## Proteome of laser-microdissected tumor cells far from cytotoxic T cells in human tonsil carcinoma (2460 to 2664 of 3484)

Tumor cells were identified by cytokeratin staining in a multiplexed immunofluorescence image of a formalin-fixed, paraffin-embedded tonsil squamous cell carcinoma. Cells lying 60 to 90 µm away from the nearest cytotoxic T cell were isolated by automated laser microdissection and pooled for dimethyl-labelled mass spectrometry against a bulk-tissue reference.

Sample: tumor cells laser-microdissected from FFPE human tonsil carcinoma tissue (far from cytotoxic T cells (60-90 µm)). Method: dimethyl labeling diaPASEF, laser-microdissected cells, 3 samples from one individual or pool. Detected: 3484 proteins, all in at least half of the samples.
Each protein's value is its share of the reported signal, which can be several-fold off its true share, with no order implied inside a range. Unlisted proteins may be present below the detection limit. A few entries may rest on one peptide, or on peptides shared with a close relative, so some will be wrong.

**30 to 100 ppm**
- Angio-associated migratory cell protein (AAMP)
- 4-aminobutyrate aminotransferase, mitochondrial (ABAT)
- Abl interactor 1 (ABI1)
- Active breakpoint cluster region-related protein (ABR)
- Long-chain-fatty-acid--CoA ligase 5 (ACSL5)
- Alpha-centractin (ACTR1A)
- Adenylosuccinate synthetase isozyme 1 (ADSS1)
- Protein argonaute-2 (AGO2)
- Alkyldihydroxyacetonephosphate synthase, peroxisomal (AGPS)
- Allograft inflammatory factor 1 (AIF1)
- AMP deaminase 2 (AMPD2)
- AP-2 complex subunit beta (AP2B1)
- AP-2 complex subunit mu (AP2M1)
- Apolipoprotein B-100 (APOB)
- Apolipoprotein D (APOD)
- Rho GTPase-activating protein 4 (ARHGAP4)
- Actin-related protein 2/3 complex subunit 2 (ARPC2)
- ATPase family AAA domain-containing protein 2 (ATAD2)
- Sarcoplasmic/endoplasmic reticulum calcium ATPase 3 (ATP2A3)
- V-type proton ATPase subunit F (ATP6V1F)
- Late secretory pathway protein AVL9 homolog (AVL9)
- Beta-1,4-galactosyltransferase 4 (B4GALT4)
- Bcl-2-associated transcription factor 1 (BCLAF1)
- Breakpoint cluster region protein (BCR)
- B box and SPRY domain-containing protein (BSPRY)
- UPF0688 protein C1orf174 (C1orf174)
- Complement C2 (C2)
- 3-oxoacyl-[acyl-carrier-protein] reductase (CBR4)
- Anaphase-promoting complex subunit CDC26 (CDC26)
- Cell division control protein 42 homolog (CDC42)
- Cell division cycle 5-like protein (CDC5L)
- Cyclin-dependent kinase 1 (CDK1)
- Cyclin-dependent kinase 11B (CDK11B)
- Threonylcarbamoyladenosine tRNA methylthiotransferase (CDKAL1)
- Chitotriosidase-1 (CHIT1)
- Collagen alpha-2(VI) chain (COL6A2)
- COMM domain-containing protein 4 (COMMD4)
- COP9 signalosome complex subunit 3 (COPS3)
- Ubiquinone biosynthesis O-methyltransferase, mitochondrial (COQ3)
- Ubiquinone biosynthesis monooxygenase COQ6, mitochondrial (COQ6)
- Cytokine receptor-like factor 3 (CRLF3)
- Lysosomal protective protein (CTSA)
- Pro-cathepsin H (CTSH)
- Cathepsin S (CTSS)
- Cullin-4B (CUL4B)
- Copper homeostasis protein cutC homolog (CUTC)
- ATP-dependent RNA helicase DDX24 (DDX24)
- Probable ATP-dependent RNA helicase DDX41 (DDX41)
- Death-inducer obliterator 1 (DIDO1)
- Disks large homolog 1 (DLG1)
- Dedicator of cytokinesis protein 9 (DOCK9)
- Dihydropyrimidine dehydrogenase [NADP(+)] (DPYD)
- Extracellular matrix protein 1 (ECM1)
- Enhancer of mRNA-decapping protein 3 (EDC3)
- Eukaryotic translation elongation factor 1 epsilon-1 (EEF1E1)
- Eukaryotic translation initiation factor 2A (EIF2A)
- Eukaryotic translation initiation factor 4E (EIF4E)
- Zinc phosphodiesterase ELAC protein 2 (ELAC2)
- ETS-related transcription factor Elf-1 (ELF1)
- Elongin-C (ELOC)
- Ena/VASP-like protein (EVL)
- Exosome complex component RRP45 (EXOSC9)
- Fermitin family homolog 1 (FERMT1)
- FAD synthase (FLAD1)
- Fibromodulin (FMOD)
- Golgi-associated plant pathogenesis-related protein 1 (GLIPR2)
- Guanine nucleotide-binding protein G(q) subunit alpha (GNAQ)
- Golgin subfamily A member 2 (GOLGA2)
- Golgi phosphoprotein 3-like (GOLPH3L)
- Histone H2A type 1-B/E (H2AC4/H2AC25/H2AC6)
- 5'-deoxynucleotidase HDDC2 (HDDC2)
- Beta-hexosaminidase subunit alpha (HEXA)
- Protein Hikeshi (HIKESHI)
- GTPase HRas (HRAS)
- Insulin-like growth factor-binding protein 3 (IGFBP3)
- Integrin-linked kinase-associated serine/threonine phosphatase 2C (ILKAP)
- Ras GTPase-activating-like protein IQGAP3 (IQGAP3)
- Inter-alpha-trypsin inhibitor heavy chain H1 (ITIH1)
- Inositol 1,4,5-trisphosphate-gated calcium channel ITPR3 (ITPR3)
- E3 ubiquitin-protein ligase Jade-2 (JADE2)
- KH domain-containing, RNA-binding, signal transduction-associated protein 1 (KHDRBS1)
- Kinesin-like protein KIF11 (KIF11)
- Kinesin-like protein KIF13B (KIF13B)
- Importin subunit alpha-1 (KPNA2)
- Keratin, type I cytoskeletal 14 (KRT14)
- Keratin, type II cytoskeletal 78 (KRT78)
- Endoribonuclease LACTB2 (LACTB2)
- LLGL scribble cell polarity complex component 2 (LLGL2)
- Endoplasmic reticulum junction formation protein lunapark (LNPK)
- Protein LZIC (LZIC)
- Alpha-mannosidase 2 (MAN2A1)
- Lysosomal alpha-mannosidase (MAN2B1)
- Mitogen-activated protein kinase kinase kinase 5 (MAP3K5)
- Mitogen-activated protein kinase kinase kinase kinase 5 (MAP4K5)
- Ensconsin (MAP7)
- Mediator of RNA polymerase II transcription subunit 4 (MED4)
- N(6)-adenosine-methyltransferase catalytic subunit METTL3 (METTL3)
- Transport and Golgi organization protein 1 homolog (MIA3)
- Multiple inositol polyphosphate phosphatase 1 (MINPP1)
- Multiple myeloma tumor-associated protein 2 (MMTAG2)
- MOB kinase activator 1B (MOB1B/MOB1A)
- Mortality factor 4-like protein 2 (MORF4L2)
- Myeloperoxidase (MPO)
- Large ribosomal subunit protein mL46 (MRPL46)
- Large ribosomal subunit protein mL62 (MRPL58)
- Small ribosomal subunit protein mS22 (MRPS22)
- DNA mismatch repair protein Msh3 (MSH3)
- Metastasis-associated protein MTA1 (MTA1)
- Microtubule-associated tumor suppressor 1 (MTUS1)
- Mucin-4 (MUC4)
- c-Myc-binding protein (MYCBP)
- Myosin regulatory light polypeptide 9 (MYL9)
- Myosin light chain kinase, smooth muscle (MYLK)
- Asparaginyl-tRNA synthetase (NARS2)
- Putative neutrophil cytosol factor 1B (NCF1B/NCF1C/NCF1)
- Neutrophil cytosol factor 4 (NCF4)
- Nuclear factor 1 B-type (NFIB)
- Nuclear factor 1 C-type (NFIC)
- NHS-like protein 3 (NHSL3)
- Nucleolar complex protein 3 homolog (NOC3L)
- Kinetochore protein Nuf2 (NUF2)
- Nuclear pore complex protein Nup214 (NUP214)
- Protein O-GlcNAcase (OGA)
- Origin recognition complex subunit 1 (ORC1)
- Oxysterol-binding protein-related protein 3 (OSBPL3)
- Serine/threonine-protein kinase PAK 1 (PAK1)
- Poly(A) polymerase alpha (PAPOLA)
- Bifunctional 3'-phosphoadenosine 5'-phosphosulfate synthase 1 (PAPSS1)
- Partitioning defective 3 homolog (PARD3)
- Alpha-parvin (PARVA)
- Protein polybromo-1 (PBRM1)
- Phosphoglycerate mutase 1 (PGAM1)
- Plakophilin-4 (PKP4)
- Phospholipase B-like 1 (PLBD1)
- 1-phosphatidylinositol 4,5-bisphosphate phosphodiesterase gamma-1 (PLCG1)
- Patatin-like phospholipase domain-containing protein 6 (PNPLA6)
- DNA polymerase delta catalytic subunit (POLD1)
- Protein phosphatase 1 regulatory subunit 21 (PPP1R21)
- Serine/threonine-protein phosphatase 2A 56 kDa regulatory subunit alpha isoform (PPP2R5A)
- Phosphoserine phosphatase (PSPH)
- Tyrosine-protein phosphatase non-receptor type 13 (PTPN13)
- Receptor-type tyrosine-protein phosphatase F (PTPRF)
- Ras-related protein Rab-24 (RAB24)
- Ras-related protein Rab-9A (RAB9A)
- Geranylgeranyl transferase type-2 subunit alpha (RABGGTA)
- Geranylgeranyl transferase type-2 subunit beta (RABGGTB)
- Retinoic acid-induced protein 1 (RAI1)
- RNA-binding protein 27 (RBM27)
- Ribonuclease H2 subunit A (RNASEH2A)
- E3 ubiquitin-protein ligase RNF170 (RNF170)
- Ribonuclease P protein subunit p25 (RPP25)
- Regulation of nuclear pre-mRNA domain-containing protein 1A (RPRD1A)
- Remodeling and spacing factor 1 (RSF1)
- Reticulon-4 (RTN4)
- Protein SAAL1 (SAAL1)
- Scaffold attachment factor B2 (SAFB2)
- Protein SCAF11 (SCAF11)
- N-terminal kinase-like protein (SCYL1)
- Succinate dehydrogenase assembly factor 2, mitochondrial (SDHAF2)
- Epimerase family protein SDR39U1 (SDR39U1)
- Protein sel-1 homolog 1 (SEL1L)
- Septin-1 (SEPTIN1)
- Septin-10 (SEPTIN10)
- Splicing factor 3B subunit 5 (SF3B5)
- Signal-induced proliferation-associated protein 1 (SIPA1)
- Superkiller complex protein 3 (SKIC3)
- Solute carrier family 12 member 2 (SLC12A2)
- Synaptosomal-associated protein 29 (SNAP29)
- Sorting nexin-18 (SNX18)
- Sorting nexin-4 (SNX4)
- Superoxide dismutase [Cu-Zn] (SOD1)
- Spectrin alpha chain, erythrocytic 1 (SPTA1)
- Stromal interaction molecule 1 (STIM1)
- Dolichyl-diphosphooligosaccharide--protein glycosyltransferase subunit STT3B (STT3B)
- Syntaxin-4 (STX4)
- Extracellular sulfatase Sulf-1 (SULF1)
- Synergin gamma (SYNRG)
- Translational activator of cytochrome c oxidase 1 (TACO1)
- Serine/threonine-protein kinase TAO1 (TAOK1)
- TBC1 domain family member 10A (TBC1D10A)
- Transcription factor AP-4 (TFAP4)
- Tenascin-X (TNXB)
- Target of EGR1 protein 1 (TOE1)
- EKC/KEOPS complex subunit TP53RK (TP53RK)
- Tripartite motif-containing protein 26 (TRIM26)
- tRNA (adenine(58)-N(1))-methyltransferase non-catalytic subunit TRM6 (TRMT6)
- Transformation/transcription domain-associated protein (TRRAP)
- Tubulin beta-1 chain (TUBB1)
- Alpha-taxilin (TXLNA)
- Thioredoxin, mitochondrial (TXN2)
- Ubiquitin-conjugating enzyme E2 Z (UBE2Z)
- Ubiquitin conjugation factor E4 A (UBE4A)
- UDP-glucuronosyltransferase 1A6 (UGT1A6)
- Ubiquitin carboxyl-terminal hydrolase 11 (USP11)
- U3 small nucleolar RNA-associated protein 18 homolog (UTP18)
- Vasodilator-stimulated phosphoprotein (VASP)
- Villin-like protein (VILL)
- Vacuolar protein-sorting-associated protein 36 (VPS36)
- Vacuolar protein sorting-associated protein 4A (VPS4A)
- YLP motif-containing protein 1 (YLPM1)
- Zinc finger C3HC-type protein 1 (ZC3HC1)
- Protein zer-1 homolog (ZER1)
- Zinc finger CCCH-type with G patch domain-containing protein (ZGPAT)
- Zinc finger protein 148 (ZNF148)
- Zinc finger protein 318 (ZNF318)